## Plasmodium falciparum Geranylgeranyl transferase type-2 subunit alpha (PF3D7_1442500)

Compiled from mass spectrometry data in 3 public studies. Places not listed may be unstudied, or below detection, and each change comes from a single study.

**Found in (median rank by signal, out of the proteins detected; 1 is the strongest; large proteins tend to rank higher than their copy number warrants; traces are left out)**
  asexual blood stage (Plasmodium falciparum with Homo sapiens): rank 2000 of 5900 (1 study)
  cultured cells: rank 2000 of 3800 (2 studies, 1900 to 2100)
  gametocytes: rank 3000 of 4700 (1 study)